**Mus musculus Ak9 (Adenylate kinase 9) [G3UYQ4]**

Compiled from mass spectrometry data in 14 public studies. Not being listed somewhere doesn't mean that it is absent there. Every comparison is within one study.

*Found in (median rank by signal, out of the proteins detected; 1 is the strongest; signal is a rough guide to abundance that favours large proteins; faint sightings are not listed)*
* testis [#800 of 5900 (3 studies, 660 to 2200)]
* sperm [#740 of 4600 (2 studies, 610 to 880)]
* right atrium [#1600 of 5500 (1 study)]
* left atrium [#1700 of 5500 (1 study)]
* gonadal white adipocytes [#3900 of 7600 (1 study)]
* cerebral cortex [#3800 of 6300 (1 study)]
* lung [#4700 of 9100 (3 studies, 3700 to 5500)]
* skin fibroblasts [#3700 of 5400 (1 study)]
* CD8+ T cells [#4700 of 7700 (1 study)]
* kidney tubules [#4500 of 6600 (1 study)]

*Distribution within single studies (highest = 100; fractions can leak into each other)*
* right atrium 100, left atrium 85

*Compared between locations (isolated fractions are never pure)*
* left atrium vs left ventricle, in heart tissue of mice: quantified only in left atrium (n=3)
* right atrium vs right ventricle, in heart tissue of mice: quantified only in right atrium (n=3)